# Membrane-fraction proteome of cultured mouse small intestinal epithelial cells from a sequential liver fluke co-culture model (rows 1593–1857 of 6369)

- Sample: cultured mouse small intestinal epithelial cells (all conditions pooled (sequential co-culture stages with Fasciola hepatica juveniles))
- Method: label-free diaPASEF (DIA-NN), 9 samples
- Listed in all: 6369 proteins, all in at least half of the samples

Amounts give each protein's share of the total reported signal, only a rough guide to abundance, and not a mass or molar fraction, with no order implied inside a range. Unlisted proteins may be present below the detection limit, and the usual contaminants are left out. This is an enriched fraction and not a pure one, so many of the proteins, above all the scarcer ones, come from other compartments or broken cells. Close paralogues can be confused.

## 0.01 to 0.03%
- Acad10 Acyl-CoA dehydrogenase family member 10
- Acad8 Isobutyryl-CoA dehydrogenase, mitochondrial | annotated in: mitochondrion
- Acvrl1 Activin receptor type-1-like | annotated in: cell membrane
- Agpat3 1-acyl-sn-glycerol-3-phosphate acyltransferase gamma | annotated in: endoplasmic reticulum and nucleus
- Aldh1b1 Aldehyde dehydrogenase X, mitochondrial | annotated in: mitochondrion
- Ankrd46 Ankyrin repeat domain-containing protein 46 | annotated in: membrane
- Ap1m1 AP-1 complex subunit mu-1 | annotated in: Golgi and cytoplasmic vesicle
- Arhgef1 Rho guanine nucleotide exchange factor 1 | annotated in: cytoplasm and membrane
- Armc1 Armadillo repeat-containing protein 1 | annotated in: cytoplasm and mitochondrion
- Atp5if1 ATPase inhibitor, mitochondrial | annotated in: mitochondrion
- Atp6v1d V-type proton ATPase subunit D | annotated in: membrane and cytoplasmic vesicle
- Ccdc47 PAT complex subunit CCDC47 | annotated in: endoplasmic reticulum and rough endoplasmic reticulum membrane
- Ccnyl1 Cyclin-Y-like protein 1 | annotated in: cell membrane
- Cdc42bpb Serine/threonine-protein kinase MRCK beta | annotated in: cytoplasm and cell membrane
- Cdh13 Cadherin-13 | annotated in: cell membrane and cytoplasm
- Cgnl1 Cingulin-like protein 1 | annotated in: cell junction and tight junction
- Clybl Citramalyl-CoA lyase, mitochondrial | annotated in: mitochondrion
- Coa7 Cytochrome c oxidase assembly factor 7 | annotated in: mitochondrion
- Coq7 NADPH-dependent 3-demethoxyubiquinone 3-hydroxylase, mitochondrial | annotated in: mitochondrion
- Cse1l Exportin-2 | annotated in: cytoplasm and nucleus
- Ctsa Lysosomal protective protein | annotated in: lysosome
- Ctsl Procathepsin L | annotated in: lysosome and apical cell membrane
- Cyp2d22 Cytochrome P450
- Dcakd Dephospho-CoA kinase domain-containing protein
- Dctn4 Dynactin subunit 4 | annotated in: cytoplasm and cytoskeleton
- Ddx27 Probable ATP-dependent RNA helicase DDX27 | annotated in: nucleus and nucleolus
- Ddx47 Probable ATP-dependent RNA helicase DDX47 | annotated in: nucleus and nucleolus
- Dhrs7 Dehydrogenase/reductase SDR family member 7 | annotated in: endoplasmic reticulum
- Dnaja1 DnaJ homolog subfamily A member 1 | annotated in: membrane and cytoplasm
- Echdc3 Enoyl-CoA hydratase domain-containing protein 3, mitochondrial | annotated in: mitochondrion
- Elovl5 Very long chain fatty acid elongase 5 | annotated in: endoplasmic reticulum and cell projection
- Emc6 ER membrane protein complex subunit 6 | annotated in: endoplasmic reticulum
- Epn2 Epsin-2 | annotated in: cytoplasm
- Eral1 GTPase Era, mitochondrial | annotated in: mitochondrion
- Fads3 Fatty acid desaturase 3 | annotated in: endoplasmic reticulum
- Fkbp7 Peptidyl-prolyl cis-trans isomerase FKBP7 | annotated in: endoplasmic reticulum
- Fkbp8 Peptidyl-prolyl cis-trans isomerase FKBP8 | annotated in: mitochondrion
- Gaa Lysosomal alpha-glucosidase | annotated in: lysosome
- Gart Trifunctional purine biosynthetic protein adenosine-3
- Gdi2 Rab GDP dissociation inhibitor beta | annotated in: cytoplasm and membrane
- Gfer FAD-linked sulfhydryl oxidase ALR | annotated in: mitochondrion
- Glmp Glycosylated lysosomal membrane protein | annotated in: lysosome
- Golga2 Golgin subfamily A member 2 | annotated in: Golgi and endoplasmic reticulum
- Gpi Glucose-6-phosphate isomerase | annotated in: cytoplasm and secreted
- Hccs Holocytochrome c-type synthase | annotated in: mitochondrion and membrane
- Hdgf Hepatoma-derived growth factor | annotated in: nucleus and cytoplasm
- Hexa Beta-hexosaminidase subunit alpha | annotated in: lysosome
- Hpcal1 Hippocalcin-like protein 1 | annotated in: membrane
- Hscb Iron-sulfur cluster co-chaperone protein HscB | annotated in: cytoplasm and mitochondrion
- Htatsf1 17S U2 SnRNP complex component HTATSF1 | annotated in: nucleus and chromosome
- Ide Insulin-degrading enzyme | annotated in: cytoplasm and cytosol
- Ipo7 Importin-7 | annotated in: cytoplasm and nucleus
- Itm2b Integral membrane protein 2B | annotated in: Golgi and cell membrane
- Kgd4 Alpha-ketoglutarate dehydrogenase component 4 | annotated in: mitochondrion
- Kif5a/Kif5b Kinesin heavy chain isoform 5A | annotated in: cytoplasm and perinuclear region
- Krr1 KRR1 small subunit processome component homolog | annotated in: nucleus and nucleolus
- L2hgdh L-2-hydroxyglutarate dehydrogenase, mitochondrial | annotated in: mitochondrion
- Lgmn Legumain | annotated in: lysosome
- Lipa Lysosomal acid lipase/cholesteryl ester hydrolase | annotated in: lysosome
- Lmf2 Lipase maturation factor 2 | annotated in: endoplasmic reticulum
- Lmnb1 Lamin-B1 | annotated in: nucleus
- Lrp1 Prolow-density lipoprotein receptor-related protein 1 | annotated in: cell membrane and membrane
- Lsg1 Large subunit GTPase 1 homolog | annotated in: cytoplasm and endoplasmic reticulum
- Ly75 Lymphocyte antigen 75 | annotated in: membrane
- Man1a1 Mannosyl-oligosaccharide 1,2-alpha-mannosidase IA | annotated in: Golgi
- Manf Mesencephalic astrocyte-derived neurotrophic factor | annotated in: secreted and endoplasmic reticulum
- Mapk3 Mitogen-activated protein kinase 3 | annotated in: cytoplasm and nucleus
- Mbd3 Methyl-CpG-binding domain protein 3 | annotated in: nucleus and chromosome
- Mcm2 DNA replication licensing factor MCM2 | annotated in: nucleus and chromosome
- Mcm7 DNA replication licensing factor MCM7 | annotated in: nucleus and chromosome
- Mdh1 Malate dehydrogenase, cytoplasmic | annotated in: cytoplasm and cytosol
- Mif Macrophage migration inhibitory factor | annotated in: secreted and cytoplasm
- Mrpl15 Large ribosomal subunit protein uL15m | annotated in: mitochondrion
- Mrpl19 Large ribosomal subunit protein bL19m | annotated in: mitochondrion
- Mrps15 Small ribosomal subunit protein uS15m | annotated in: mitochondrion
- Mrps2 Small ribosomal subunit protein uS2m | annotated in: mitochondrion
- Mtch1 Mitochondrial carrier homolog 1 | annotated in: mitochondrion
- Myh11/Myh9 Myosin-11 | annotated in: melanosome and cytoplasm
- Nadk2 NAD kinase 2, mitochondrial | annotated in: mitochondrion
- Naga Alpha-N-acetylgalactosaminidase | annotated in: lysosome
- Nars1 Asparagine--tRNA ligase, cytoplasmic | annotated in: cytoplasm
- Ncbp1 Nuclear cap-binding protein subunit 1 | annotated in: nucleus and cytoplasm
- Ndufa5 NADH dehydrogenase [ubiquinone] 1 alpha subcomplex subunit 5 | annotated in: mitochondrion
- Ndufaf3 NADH dehydrogenase [ubiquinone] 1 alpha subcomplex assembly factor 3 | annotated in: nucleus and mitochondrion
- Ndufb10 NADH dehydrogenase [ubiquinone] 1 beta subcomplex subunit 10 | annotated in: mitochondrion
- Ndufb11 NADH dehydrogenase [ubiquinone] 1 beta subcomplex subunit 11, mitochondrial | annotated in: mitochondrion
- Ndufb3 NADH dehydrogenase [ubiquinone] 1 beta subcomplex subunit 3 | annotated in: mitochondrion
- Ndufs8 NADH dehydrogenase [ubiquinone] iron-sulfur protein 8, mitochondrial | annotated in: mitochondrion
- Nherf1 Na(+)/H(+) exchange regulatory cofactor NHE-RF1 | annotated in: cytoplasm and apical cell membrane
- Nip7 60S ribosome subunit biogenesis protein NIP7 homolog | annotated in: nucleus and nucleolus
- Npepps Puromycin-sensitive aminopeptidase | annotated in: cytoplasm and cytosol
- Nqo1 NAD(P)H dehydrogenase [quinone] 1 | annotated in: cytoplasm and cytosol
- Nrp2 Neuropilin-2 | annotated in: membrane
- Ogt UDP-N-acetylglucosamine--peptide N-acetylglucosaminyltransferase 110 kDa subunit | annotated in: cytoplasm and nucleus
- Parp1 Poly [ADP-ribose] polymerase 1 | annotated in: chromosome and nucleus
- Pcbd2 Pterin-4-alpha-carbinolamine dehydratase 2
- Peak1 Inactive tyrosine-protein kinase PEAK1 | annotated in: cytoplasm and cytoskeleton
- Pebp1 Phosphatidylethanolamine-binding protein 1 | annotated in: cytoplasm
- Pnn Pinin | annotated in: nucleus and cell junction
- Podxl Podocalyxin | annotated in: apical cell membrane and cell projection
- Poglut2 Protein O-glucosyltransferase 2 | annotated in: endoplasmic reticulum
- Poglut3 Protein O-glucosyltransferase 3 | annotated in: endoplasmic reticulum
- Prkar2b cAMP-dependent protein kinase type II-beta regulatory subunit | annotated in: cytoplasm and cell membrane
- Prpf3 U4/U6 small nuclear ribonucleoprotein Prp3 | annotated in: nucleus
- Psma2 Proteasome subunit alpha type-2 | annotated in: cytoplasm and nucleus
- Psmb3 Proteasome subunit beta type-3 | annotated in: cytoplasm and nucleus
- Qars1 Glutamine--tRNA ligase | annotated in: cytoplasm and cytosol
- Rab27b Ras-related protein Rab-27B | annotated in: membrane and late endosome
- Rab34 Ras-related protein Rab-34 | annotated in: cytoplasm and Golgi
- Rab3gap1 Rab3 GTPase-activating protein catalytic subunit | annotated in: cytoplasm and endoplasmic reticulum
- Rabgef1 Rab5 GDP/GTP exchange factor | annotated in: cytoplasm and early endosome
- Rad23b UV excision repair protein RAD23 homolog B | annotated in: nucleus and cytoplasm
- Rbm8a RNA-binding protein 8A | annotated in: nucleus and cytoplasm
- Retreg2 Reticulophagy regulator 2 | annotated in: endoplasmic reticulum
- Rock2 Rho-associated protein kinase 2 | annotated in: cytoplasm and cell membrane
- Rrp12 RRP12-like protein | annotated in: nucleus and nucleolus
- Sardh Sarcosine dehydrogenase, mitochondrial | annotated in: mitochondrion
- Sec24c SEC24 homolog C, COPII coat complex component
- Sel1l Protein sel-1 homolog 1 | annotated in: endoplasmic reticulum
- Selenom Selenoprotein M | annotated in: cytoplasm and perinuclear region
- Sh3gl1 Endophilin-A2 | annotated in: cytoplasm and early endosome membrane
- Slc12a9 Solute carrier family 12 member 9 | annotated in: cell membrane and lysosome
- Slc7a5 Large neutral amino acids transporter small subunit 1 | annotated in: apical cell membrane and cell membrane
- Snap29 Synaptosomal-associated protein 29 | annotated in: cytoplasm and Golgi
- Snx2 Sorting nexin-2 | annotated in: early endosome membrane and cell projection
- Spryd7 SPRY domain-containing protein 7
- Sqstm1 Sequestosome-1 | annotated in: cytoplasmic vesicle and autophagosome
- Srrm1 Serine/arginine repetitive matrix protein 1 | annotated in: nucleus
- Ssrp1 FACT complex subunit SSRP1 | annotated in: nucleus and chromosome
- Strn3 Striatin-3 | annotated in: cytoplasm and membrane
- Synm Synemin | annotated in: cytoplasm and cytoskeleton
- Tex2 Testis-expressed protein 2 | annotated in: endoplasmic reticulum and nucleus
- Tgfbr2 TGF-beta receptor type-2 | annotated in: cell membrane and membrane raft
- Tgoln1 Trans-Golgi network integral membrane protein 1 | annotated in: cell membrane and Golgi
- Timm9 Mitochondrial import inner membrane translocase subunit Tim9 | annotated in: mitochondrion
- Tlcd3a TLC domain-containing protein 3A | annotated in: cell membrane
- Tmem65 Transmembrane protein 65 | annotated in: cell membrane and mitochondrion
- Tnfrsf23 Tumor necrosis factor receptor superfamily member 23 | annotated in: cell membrane
- Tomm5 Mitochondrial import receptor subunit TOM5 homolog | annotated in: mitochondrion
- Trim23 E3 ubiquitin-protein ligase TRIM23 | annotated in: cytoplasm and endomembrane system
- Txn2 Thioredoxin, mitochondrial | annotated in: mitochondrion
- Ube2v2 Ubiquitin-conjugating enzyme E2 variant 2
- Usp7 Ubiquitin carboxyl-terminal hydrolase 7 | annotated in: nucleus and cytoplasm
- Vasp Vasodilator-stimulated phosphoprotein | annotated in: cytoplasm and cytoskeleton
- Vsig10 V-set and immunoglobulin domain-containing protein 10 | annotated in: membrane
- Vwa8 von Willebrand factor A domain-containing protein 8 | annotated in: mitochondrion
- Wdr82 WD repeat-containing protein 82 | annotated in: nucleus and chromosome
- Xpnpep1 Xaa-Pro aminopeptidase 1 | annotated in: cytoplasm and cytosol
- Xxylt1 Xyloside xylosyltransferase 1 | annotated in: endoplasmic reticulum
- Znf207 BUB3-interacting and GLEBS motif-containing protein ZNF207 | annotated in: nucleus and chromosome

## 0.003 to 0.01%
- Abce1 ATP-binding cassette sub-family E member 1 | annotated in: cytoplasm and mitochondrion
- Abcg2 Broad substrate specificity ATP-binding cassette transporter ABCG2 | annotated in: cell membrane and apical cell membrane
- Acaca Acetyl-CoA carboxylase 1 | annotated in: cytoplasm and cytosol
- Acox3 Peroxisomal acyl-coenzyme A oxidase 3 | annotated in: peroxisome
- Add3 Gamma-adducin | annotated in: cytoplasm and cytoskeleton
- Aimp1 Aminoacyl tRNA synthase complex-interacting multifunctional protein 1 | annotated in: nucleus and cytoplasm
- Alas1 5-aminolevulinate synthase, non-specific, mitochondrial | annotated in: mitochondrion
- Aldh1l2 Mitochondrial 10-formyltetrahydrofolate dehydrogenase | annotated in: mitochondrion
- Alg5 Dolichyl-phosphate beta-glucosyltransferase | annotated in: endoplasmic reticulum
- Amfr E3 ubiquitin-protein ligase AMFR | annotated in: endoplasmic reticulum
- Arfip1 Arfaptin-1 | annotated in: Golgi
- Arfrp1 ADP-ribosylation factor-related protein 1 | annotated in: Golgi
- Arvcf Splicing regulator ARVCF | annotated in: cell junction and adherens junction
- Atp6ap2 Renin receptor | annotated in: endoplasmic reticulum and lysosome
- Atp6v0a2 V-type proton ATPase 116 kDa subunit a 2 | annotated in: cell membrane and endosome membrane
- Atpaf2 ATP synthase mitochondrial F1 complex assembly factor 2 | annotated in: mitochondrion
- Bag6 Large proline-rich protein BAG6 | annotated in: cytoplasm and cytosol
- Camk2d Calcium/calmodulin-dependent protein kinase type II subunit delta | annotated in: cell membrane and sarcolemma
- Cant1 Soluble calcium-activated nucleotidase 1 | annotated in: endoplasmic reticulum and Golgi
- Chrac1 Chromatin accessibility complex protein 1 | annotated in: nucleus
- Col1a2 Collagen alpha-2(I) chain | annotated in: secreted and extracellular space
- Cox15 Heme A synthase COX15 | annotated in: mitochondrion
- Cox7a2l Cytochrome c oxidase subunit 7A2-like, mitochondrial | annotated in: mitochondrion
- Cpd Carboxypeptidase D | annotated in: cell membrane
- Cpsf1 Cleavage and polyadenylation specificity factor subunit 1 | annotated in: nucleus and nucleoplasm
- Cstf2 Cleavage stimulation factor subunit 2 | annotated in: nucleus
- Ctbp1 C-terminal-binding protein 1 | annotated in: cytoplasm and nucleus
- Dhrs4 Dehydrogenase/reductase SDR family member 4 | annotated in: peroxisome
- Dlg1 Disks large homolog 1 | annotated in: cell membrane and basolateral cell membrane
- Dnajc13 DnaJ heat shock protein family (Hsp40) member C13
- Dnm1l Dynamin-1-like protein | annotated in: cytoplasm and cytosol
- Dst Dystonin | annotated in: cytoplasm and cytoskeleton
- Ecm1 Extracellular matrix protein 1 | annotated in: secreted and extracellular space
- Edem3 ER degradation-enhancing alpha-mannosidase-like protein 3 | annotated in: endoplasmic reticulum
- Eif3g Eukaryotic translation initiation factor 3 subunit G | annotated in: cytoplasm and nucleus
- Eif5b Eukaryotic translation initiation factor 5B | annotated in: cytoplasm
- Eloc Elongin-C | annotated in: nucleus
- Fabp5 Fatty acid-binding protein 5 | annotated in: cytoplasm and nucleus
- Fdxr NADPH:adrenodoxin oxidoreductase, mitochondrial | annotated in: mitochondrion
- Fip1l1 Pre-mRNA 3'-end-processing factor FIP1 | annotated in: nucleus
- Fn1 Fibronectin | annotated in: secreted and extracellular space
- Gna13 Guanine nucleotide-binding protein subunit alpha-13 | annotated in: membrane and melanosome
- Gpx4 Phospholipid hydroperoxide glutathione peroxidase GPX4 | annotated in: mitochondrion and cytoplasm
- H1-4 Histone H1.4 | annotated in: nucleus and chromosome
- Hacd2 Very-long-chain (3R)-3-hydroxyacyl-CoA dehydratase 2 | annotated in: endoplasmic reticulum
- Hs2st1 Heparan sulfate 2-O-sulfotransferase 1 | annotated in: Golgi
- Ifitm3 Interferon-induced transmembrane protein 3 | annotated in: cell membrane and late endosome membrane
- Igf2bp2 Insulin-like growth factor 2 mRNA-binding protein 2 | annotated in: nucleus and cytoplasm
- Jagn1 Protein jagunal homolog 1 | annotated in: endoplasmic reticulum
- Kdr Vascular endothelial growth factor receptor 2 | annotated in: cell junction and endoplasmic reticulum
- Kpna1 Importin subunit alpha-5 | annotated in: cytoplasm and nucleus
- Lgals3bp Galectin-3-binding protein | annotated in: secreted and extracellular space
- Lima1 LIM domain and actin-binding protein 1 | annotated in: cytoplasm and cell junction
- Lmnb2 Lamin-B2 | annotated in: nucleus
- Macroh2a1 Core histone macro-H2A.1 | annotated in: nucleus and chromosome
- Mccc2 Methylcrotonoyl-CoA carboxylase beta chain, mitochondrial | annotated in: mitochondrion
- Mcm5 DNA replication licensing factor MCM5 | annotated in: nucleus and chromosome
- Mmgt1 ER membrane protein complex subunit 5 | annotated in: endoplasmic reticulum and Golgi
- Mrpl45 Large ribosomal subunit protein mL45 | annotated in: mitochondrion
- Mta3 Metastasis-associated protein MTA3 | annotated in: nucleus and cytoplasm
- Mvp Major vault protein | annotated in: cytoplasm and nucleus
- Nap1l1 Nucleosome assembly protein 1-like 1 | annotated in: nucleus and cytoplasm
- Napg Gamma-soluble NSF attachment protein | annotated in: membrane and Golgi
- Naxd ATP-dependent (S)-NAD(P)H-hydrate dehydratase | annotated in: mitochondrion
- Ndufaf2 NADH dehydrogenase [ubiquinone] 1 alpha subcomplex assembly factor 2 | annotated in: mitochondrion
- Ndufaf5 Arginine-hydroxylase NDUFAF5, mitochondrial | annotated in: mitochondrion
- Nucks1 Nuclear ubiquitous casein and cyclin-dependent kinase substrate 1 | annotated in: nucleus and chromosome
- Nup214 Nuclear pore complex protein Nup214 | annotated in: nucleus and nuclear pore complex
- Osbpl8 Oxysterol-binding protein-related protein 8 | annotated in: endoplasmic reticulum and nucleus
- Palld Palladin | annotated in: cytoplasm and cytoskeleton
- Pam16 Mitochondrial import inner membrane translocase subunit TIM16 | annotated in: mitochondrion
- Park7 Parkinson disease protein 7 homolog | annotated in: cell membrane and cytoplasm
- Pdlim5 PDZ and LIM domain protein 5 | annotated in: postsynaptic density and presynapse
- Pigs GPI-anchor transamidase component PIGS | annotated in: endoplasmic reticulum
- Plxnb2 Plexin-B2 | annotated in: cell membrane
- Polr1c DNA-directed RNA polymerases I and III subunit RPAC1 | annotated in: nucleus and cytoplasm
- Ppa2 Inorganic pyrophosphatase 2, mitochondrial | annotated in: mitochondrion
- Ptk2 Focal adhesion kinase 1 | annotated in: cell junction and focal adhesion
- Ptprb Receptor-type tyrosine-protein phosphatase beta | annotated in: membrane
- Purb Transcriptional regulator protein Pur-beta | annotated in: nucleus
- Pxdn Peroxidasin homolog | annotated in: secreted and extracellular space
- Rars2 Probable arginine--tRNA ligase, mitochondrial | annotated in: mitochondrion
- Rbm10 RNA-binding protein 10 | annotated in: nucleus
- Rhot1 Mitochondrial Rho GTPase 1 | annotated in: mitochondrion
- Rprd1b Regulation of nuclear pre-mRNA domain-containing protein 1B | annotated in: nucleus
- Sec31a Protein transport protein Sec31A | annotated in: cytoplasm and cytoplasmic vesicle
- Seh1l Nucleoporin SEH1 | annotated in: chromosome and centromere
- Serpinb6 Serpin B6 | annotated in: cytoplasm
- Serpinb9b R86
- Sf3b6 Splicing factor 3B subunit 6 | annotated in: nucleus
- Sh3bgrl3 SH3 domain-binding glutamic acid-rich-like protein 3 | annotated in: cytoplasm and cytosol
- Smc3 Structural maintenance of chromosomes protein 3 | annotated in: nucleus and chromosome
- Smu1 WD40 repeat-containing protein SMU1 | annotated in: cytoplasm and nucleus
- Sntb2 Beta-2-syntrophin | annotated in: membrane and cytoplasmic vesicle
- Son Protein SON | annotated in: nucleus
- Surf1 Surfeit locus protein 1 | annotated in: mitochondrion
- Syvn1 E3 ubiquitin-protein ligase synoviolin | annotated in: endoplasmic reticulum
- Tcerg1 Transcription elongation regulator 1 | annotated in: nucleus
- Thoc2 THO complex subunit 2 | annotated in: nucleus and cytoplasm
- Tmem160 Transmembrane protein 160 | annotated in: mitochondrion
- Tmem63a Mechanosensitive cation channel TMEM63A | annotated in: lysosome and early endosome membrane
- Tmtc3 Protein O-mannosyl-transferase TMTC3 | annotated in: membrane and endoplasmic reticulum
- Tpd52 Tumor protein D52
- Tra2a Transformer-2 protein homolog alpha | annotated in: nucleus
- Tstd3 Thiosulfate sulfurtransferase/rhodanese-like domain-containing protein 3
- Uchl5 Ubiquitin carboxyl-terminal hydrolase isozyme L5 | annotated in: cytoplasm and nucleus
- Ufd1 Ubiquitin recognition factor in ER-associated degradation protein 1 | annotated in: nucleus and cytoplasm
- Vac14 Protein VAC14 homolog | annotated in: endosome membrane and microsome membrane
- Vps16 Vacuolar protein sorting-associated protein 16 homolog | annotated in: late endosome membrane and lysosome
- Vps18 Vacuolar protein sorting-associated protein 18 homolog | annotated in: late endosome membrane and lysosome
- Vps26a Vacuolar protein sorting-associated protein 26A | annotated in: cytoplasm and endosome membrane
- Xpnpep3 Xaa-Pro aminopeptidase 3 | annotated in: mitochondrion and cytoplasm
- Yars2 Tyrosine--tRNA ligase, mitochondrial | annotated in: mitochondrion
- Zc3hc1 Zinc finger C3HC-type protein 1 | annotated in: nucleus
- Zdhhc17 Palmitoyltransferase ZDHHC17 | annotated in: Golgi and cytoplasmic vesicle membrane